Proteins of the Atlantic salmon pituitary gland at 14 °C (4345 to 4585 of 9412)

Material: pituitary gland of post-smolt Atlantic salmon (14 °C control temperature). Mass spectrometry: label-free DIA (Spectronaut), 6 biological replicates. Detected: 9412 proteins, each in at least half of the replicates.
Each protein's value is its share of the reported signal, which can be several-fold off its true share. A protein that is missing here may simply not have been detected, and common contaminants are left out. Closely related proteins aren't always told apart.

gene,description,share (ppm),seen in
LOC106613117,26S proteasome non-ATPase regulatory subunit 2,18,6/6
ptprf,protein-tyrosine-phosphatase,18,6/6
LOC106569495,Cytoplasmic dynein 1 intermediate chain 2-like isoform X1,18,6/6
LOC106602157,Sodium/potassium-transporting ATPase subunit alpha,18,5/6
LOC106561875,WD repeat-containing protein 43-like,18,6/6
LOC106561728,E3 ubiquitin-protein ligase TRIM21-like isoform X1,18,6/6
LOC106604675,Ankyrin repeat domain-containing protein 13D-like isoform X1,18,6/6
LOC106566878,Cyclin-dependent kinase 11B-like isoform X1,18,6/6
LOC106594168,Cytochrome P450 3A27,18,5/6
LOC106580747,DNA-directed RNA polymerase I subunit RPA34-like,18,5/6
DAP1,Death-associated protein 1,18,5/6
MED18,Mediator of RNA polymerase II transcription subunit 18,18,6/6
PTA2,Midkine-B-like,18,5/6
syt17,Synaptotagmin-17,18,6/6
LOC106589006,RNA binding protein fox-1 homolog 2-like,18,6/6
LOC106609530,Periodic tryptophan protein 1 homolog,18,6/6
LOC106584048,UPF0690 protein C1orf52 homolog,18,6/6
LOC100286439,Stromal membrane-associated protein 1,18,6/6
LOC106569366,Complement C2,18,6/6
arf1l,ADP-ribosylation factor,18,6/6
LOC106597167,Transferrin receptor protein 1,18,6/6
LOC106605532,Protein LYRIC-like isoform X1,18,6/6
LOC106580659,Ras-related protein Rab-11A-like,18,6/6
TPPC2,Trafficking protein particle complex subunit 2,18,6/6
LOC106576235,ADM2-like,18,5/6
LOC106607816,Clusterin,18,5/6
LOC106593819,Smith-Magenis syndrome chromosomal region candidate gene 8 protein-like,18,5/6
LOC106590780,TGF-beta-activated kinase 1 and MAP3K7-binding protein 1-like,18,6/6
LOC106580333,Oxysterol-binding protein,18,5/6
LOC106564947,Phosphatidylinositol 5-phosphate 4-kinase type-2 beta,18,6/6
LOC106608996,Kinesin light chain,18,6/6
grip2,Glutamate receptor-interacting protein 2 isoform X1,18,5/6
LOC106612271,Uncharacterized protein pld7 isoform X1,18,6/6
LOC106560681,Transcription initiation factor TFIID subunit 6-like,18,6/6
LOC106591122,Zinc finger and BTB domain-containing protein 14-like,18,6/6
NDUS1,"NADH-ubiquinone oxidoreductase 75 kDa subunit, mitochondrial",18,6/6
LOC106604839,guanylate cyclase,18,6/6
LOC106573039,5'-nucleotidase domain-containing protein 3-like,18,6/6
LOC106602333,Hemogen-like,18,6/6
mrps11,"28S ribosomal protein S11, mitochondrial isoform X1",18,5/6
LOC106577144,Ankyrin-3-like isoform X1,18,6/6
TAU,Microtubule-associated protein,18,5/6
LOC106605538,Cytosolic non-specific dipeptidase-like,17,6/6
LOC106603273,Protein AATF-like,17,6/6
LOC106562949,Torsin,17,6/6
exosc8,Exosome complex component RRP43,17,6/6
LOC106570114,Ubiquitin-associated protein 2-like isoform X1,17,6/6
LOC106574141,"NADH dehydrogenase [ubiquinone] 1 beta subcomplex subunit 5, mitochondrial",17,6/6
LOC106587248,U3 small nucleolar ribonucleoprotein protein MPP10,17,6/6
lxn,Latexin isoform X1,17,6/6
LOC106580666,Endothelin-converting enzyme 2-like isoform X1,17,6/6
LOC106580868,Kinesin light chain,17,5/6
dnm2,Dynamin-2,17,6/6
LOC106575777,T-box transcription factor TBX19-like,17,5/6
LOC106611777,Ras-related protein Rab-33B-like,17,6/6
sepw1,Selenoprotein W,17,5/6
LOC106584719,Eukaryotic translation initiation factor 3 subunit J,17,5/6
LOC106572556,RNA helicase,17,5/6
kif3a,Kinesin-like protein,17,6/6
saraf,Store-operated calcium entry-associated regulatory factor,17,6/6
LOC106570366,Glutathione S-transferase A-like,17,6/6
TP4A2,Tyrosine phosphatase type IVA 2,17,6/6
CCD12,Coiled-coil domain-containing protein 12,17,6/6
LOC106607701,Ubiquitin-conjugating enzyme E2 D4-like isoform X1,17,6/6
LOC106600685,"Transmembrane protein 11, mitochondrial isoform X1",17,6/6
LOC106574526,"Alpha-1,3/1,6-mannosyltransferase ALG2",17,6/6
MCCA,"Methylcrotonoyl-CoA carboxylase subunit alpha, mitochondrial",17,6/6
LOC106611719,Ensconsin-like isoform X1,17,6/6
LOC106601728,C-Jun-amino-terminal kinase-interacting protein 4-like,17,6/6
LOC106609192,Conserved oligomeric Golgi complex subunit 5,17,6/6
psmb9-a,Proteasome subunit beta type-9,17,6/6
COMDA,COMM domain-containing protein 10,17,6/6
LOC106578586,Cytochrome b5-like,17,5/6
LOC106584195,Trafficking protein particle complex subunit 8-like isoform X1,17,6/6
LOC106578021,Purine nucleoside phosphorylase,17,6/6
RIR1,Ribonucleoside-diphosphate reductase,17,6/6
LOC106611119,Fermitin family homolog 2-like isoform X1,17,6/6
RD23A,UV excision repair protein RAD23,17,6/6
LOC106579878,Serine/threonine-protein phosphatase 2A 55 kDa regulatory subunit B,17,6/6
DNJC1,DnaJ homolog subfamily C member 1,17,6/6
pdgfrl,Platelet-derived growth factor receptor-like protein,17,6/6
LOC106584436,Methyl-CpG-binding domain protein 3-like isoform X1,17,6/6
LOC106603953,Carbonic anhydrase,17,6/6
LOC106580836,Golgin subfamily A member 6-like protein 22,17,5/6
LOC106579760,"D-beta-hydroxybutyrate dehydrogenase, mitochondrial-like",17,6/6
TOM7,Mitochondrial import receptor subunit TOM7 homolog,17,6/6
ppp1r7,Protein phosphatase 1 regulatory (Inhibitor) subunit 7,17,6/6
LOC106606697,Cytosolic Fe-S cluster assembly factor narfl-like isoform X1,17,6/6
ppwd1,Peptidylprolyl isomerase domain and WD repeat-containing protein 1,17,6/6
LOC106583231,Mucin-22-like isoform X1,17,5/6
LOC106578918,Uncharacterized protein LOC106578918,17,6/6
LOC106563750,Reticulon,17,6/6
LOC106578801,Calpain-2 catalytic subunit-like,17,6/6
LOC106576041,Acyl-coenzyme A thioesterase 5-like isoform X1,17,6/6
LOC106604405,Serine/threonine-protein phosphatase,17,5/6
LOC106606945,ribonuclease Z,17,5/6
smarcd1,SWI/SNF-related matrix-associated actin-dependent regulator of chromatin subfamily D member 1,17,6/6
FA49B,CYFIP-related Rac1 interactor B,17,6/6
LOC106570833,Titin-like isoform X1,17,6/6
LOC106576963,Rap1 GTPase-GDP dissociation stimulator 1-like,17,5/6
tfg,Protein TFG isoform X2,17,6/6
LOC106561274,Protein BANP,17,6/6
LOC106604026,Neurobeachin-like,17,5/6
ctnna2,Catenin alpha-2 isoform X1,17,5/6
pon2,Paraoxonase,17,6/6
LOC100286499,Intersectin-1 isoform X1,17,6/6
hdac6,Histone deacetylase 6,17,5/6
LOC106576598,Plexin-B2-like,17,6/6
VAMP3,Vesicle-associated membrane protein 3,17,6/6
tm205,Transmembrane protein 205,17,6/6
LOC106595674,Ankyrin-2-like,17,5/6
ubap2l,Ubiquitin-associated protein 2-like isoform X6,17,6/6
LOC106576940,PDZ domain-containing protein 8-like,17,5/6
LOC106604881,Protocadherin alpha-C2-like isoform X1,17,6/6
fkbp1b,peptidylprolyl isomerase,17,6/6
dkga,"2,5-diketo-D-gluconic acid reductase A isoform X1",17,6/6
LOC106583750,RNA-binding protein 15B,17,6/6
LOC106570326,Large proline-rich protein BAG6,17,6/6
LOC100196534,N-chimaerin isoform X1,17,6/6
nelfe,Negative elongation factor E,17,6/6
LOC106589661,PiggyBac transposable element-derived protein 5-like,17,6/6
ssl-2,Lactose-binding lectin l-2,17,6/6
LOC106587292,T-cell immunomodulatory protein-like,17,6/6
LOC106572387,Rap1 GTPase-activating protein 1-like isoform X1,17,5/6
sfxn1,Sidoreflexin,17,6/6
LOC106580758,A-kinase anchor protein 12-like,17,6/6
LOC106570752,ubiquitinyl hydrolase 1,17,6/6
ndufv3,"NADH dehydrogenase [ubiquinone] flavoprotein 3, mitochondrial",17,6/6
LOC106564733,hexokinase,17,5/6
hddc2,5'-deoxynucleotidase HDDC2,17,6/6
LOC106612584,E3 ubiquitin-protein ligase,17,6/6
LOC106564358,Protein O-GlcNAcase-like,17,6/6
impad1,Inositol monophosphatase 3,17,6/6
LOC106563167,CAAX prenyl protease,17,6/6
LOC106563257,Protein PRRC2B-like isoform X1,17,6/6
LOC106575990,L-serine ammonia-lyase,17,6/6
LOC106608366,Neuroblastoma-amplified sequence-like,17,6/6
dnah9,"Dynein heavy chain 9, axonemal",17,6/6
LOC106601542,Leucine-rich repeat-containing protein 4B-like,17,6/6
LOC106575166,"RNA-binding motif, single-stranded-interacting protein 1-like isoform X1",17,6/6
LOC106563469,FERM domain-containing protein FRMD8P1,17,6/6
LOC106599662,Vacuolar protein sorting-associated protein 4B isoform X1,17,6/6
LOC106586130,"Sterol 26-hydroxylase, mitochondrial-like",17,6/6
LOC106600329,DDB1- and CUL4-associated factor 8-like isoform X1,17,6/6
LOC106568831,Pitrilysin metalloproteinase 1,17,6/6
LOC106560533,Myomegalin-like isoform X1,17,5/6
LOC106579842,AP2-associated protein kinase 1-like isoform X1,17,5/6
LOC106594457,Sister chromatid cohesion protein PDS5 homolog A-like,17,6/6
LOC106582883,Bcl-2-like protein 1,17,6/6
LOC106612544,Glucuronokinase 1-like isoform X1,17,6/6
LOC106562233,Transcriptional repressor CTCF-like isoform X1,17,6/6
LOC106571947,Glucose-6-phosphate 1-dehydrogenase,17,6/6
CAN1,Calpain-1 catalytic subunit,17,6/6
LOC106571313,Ribosome production factor 2 homolog,17,6/6
ccd50,Coiled-coil domain-containing protein 50 isoform X1,17,6/6
LOC106563747,LMBR1 domain-containing protein 2-B-like,17,6/6
LOC106564180,Small G protein signaling modulator 1-like isoform X1,17,5/6
LOC106607779,"alpha-1,2-Mannosidase",17,6/6
LOC106588193,ATP synthase F1 subunit epsilon,17,6/6
PPIL1,Peptidyl-prolyl cis-trans isomerase,17,5/6
LOC106576676,Beta-2-microglobulin,17,6/6
LOC100194731,Amine oxidase,17,6/6
LOC106601126,Apoptosis regulator BAX-like,17,6/6
LOC106597800,"Mycophenolic acid acyl-glucuronide esterase, mitochondrial-like",17,6/6
AR6P1,ADP-ribosylation factor-like protein 6-interacting protein 1,17,6/6
LOC106583926,"Transmembrane protein 11, mitochondrial-like",17,6/6
wdr92,WD repeat-containing protein 92 isoform X1,17,6/6
LOC106589953,Nucleolar and coiled-body phosphoprotein 1-like isoform X1,17,6/6
LOC106587708,COP9 signalosome complex subunit 2-like isoform X1,17,6/6
LOC106562242,Purine nucleoside phosphorylase,17,6/6
LOC106613609,Microtubule-associated protein 1B-like,17,6/6
LOC106562265,C-type lectin domain family 18 member A-like isoform X1,17,6/6
ubtf,Nucleolar transcription factor 1 isoform X1,17,5/6
LOC106587074,Oxidoreductase HTATIP2-like,17,6/6
LOC106567893,Transcription initiation factor TFIID subunit 9-like isoform X1,17,6/6
LOC106588673,3-oxoacyl-[acyl-carrier-protein] synthase,17,6/6
LOC106613935,Kininogen-1-like,17,6/6
LOC106611514,Septin,17,6/6
rhot2,Mitochondrial Rho GTPase,17,6/6
LOC106563727,Pre-mRNA-splicing factor RBM22,17,6/6
LOC100194660,Y-box binding protein-2 isoform X1,17,6/6
LOC106574480,GTP-binding protein Di-Ras1-like,17,4/6
elavl2,ELAV-like protein,17,6/6
LOC106564209,Dynamin-1-like,17,6/6
LOC106594636,Tetraspanin,17,6/6
LOC106562277,RNA-binding Raly-like protein,17,5/6
LOC106581155,Probable C-mannosyltransferase DPY19L1,17,5/6
PDC10,Programmed cell death protein 10,17,6/6
LOC106608345,"L-threonine 3-dehydrogenase, mitochondrial-like",17,5/6
LOC106571434,"Atypical kinase ADCK3, mitochondrial-like isoform X1",17,6/6
LOC106610676,Protein phosphatase 1G-like,17,6/6
LOC100194569,Endoplasmic reticulum junction formation protein lunapark,17,5/6
LOC106601610,RING finger protein 113A-like,17,6/6
adam10,Disintegrin and metalloproteinase domain-containing protein 10,17,6/6
LOC106589402,Neurexin-1a-like isoform X1,17,6/6
LOC106588245,Chromosomal protein D1-like,17,6/6
LOC106565337,Double-stranded RNA-binding protein Staufen homolog 1-like isoform X1,17,6/6
LOC106595892,E3 ubiquitin-protein ligase RBBP6-like isoform X1,17,5/6
LOC100136429,Very low-density lipoprotein receptor isoform X1,17,5/6
LOC106587953,RBR-type E3 ubiquitin transferase,17,6/6
LOC100380664,Cytoglobin-2,17,5/6
tagln3,Transgelin,17,5/6
sept8,Septin,17,6/6
LOC106584027,"Ubiquinone biosynthesis O-methyltransferase, mitochondrial",17,6/6
LOC106575940,Cytochrome P450 27C1 isoform X1,17,6/6
LOC106575541,Pre-B-cell leukemia transcription factor-interacting protein 1-like isoform X1,16,6/6
LOC106600718,THO complex subunit 6 homolog,16,6/6
LOC106573555,Ran-binding protein 3-like isoform X1,16,6/6
LOC106581848,Uncharacterized protein zgc:136439,16,6/6
bop1,Ribosome biogenesis protein BOP1,16,6/6
LOC106565712,Prothymosin alpha-like isoform X1,16,6/6
LOC106604953,Histone deacetylase,16,6/6
LOC106596168,Ras-related protein Rab-11A-like,16,6/6
syt3,Synaptotagmin-3,16,5/6
LOC106573851,Non-homologous end-joining factor 1-like isoform X1,16,6/6
LOC106568674,Acetyl-CoA carboxylase kinase,16,6/6
FBLN1,Fibulin-1,16,6/6
LOC106601690,GTP-binding protein 1-like isoform X1,16,6/6
aplp2,Amyloid-like protein 2 isoform X1,16,6/6
LOC106569141,Adhesion G protein-coupled receptor L2-like isoform X1,16,6/6
LOC106571370,Clavesin-2,16,5/6
LOC106563994,Protein kinase C beta type-like,16,6/6
RUVB1,RuvB-like helicase,16,6/6
LOC106570209,Lanosterol 14-alpha demethylase-like,16,5/6
COMD5,COMM domain-containing protein 5,16,6/6
Eap30a,Vacuolar-sorting protein SNF8,16,6/6
cmbl,Carboxymethylenebutenolidase homolog,16,6/6
LOC106563031,Ceramide transfer protein,16,6/6
prkar2b,cAMP-dependent protein kinase type II-beta regulatory subunit,16,6/6
LOC106589217,Ras-related protein Rab-26-like,16,5/6
LOC106613223,Transmembrane O-methyltransferase isoform X1,16,5/6
LOC106570721,Histone-binding protein RBBP4-like,16,6/6
LOC106564885,Beta-2-glycoprotein 1,16,6/6
l2hgdh,"L-2-hydroxyglutarate dehydrogenase, mitochondrial",16,6/6
LOC106586438,"Trans-1,2-dihydrobenzene-1,2-diol dehydrogenase-like",16,6/6
LOC106605470,Calbindin,16,3/6
LOC106571955,Kinesin heavy chain isoform 5A-like isoform X1,16,6/6
LOC106566293,DnaJ homolog subfamily C member 5-like,16,5/6
rogdi,Protein rogdi homolog,16,5/6
LOC106607239,Supervillin-like isoform X1,16,5/6
LOC106579886,U5 small nuclear ribonucleoprotein 200 kDa helicase,16,6/6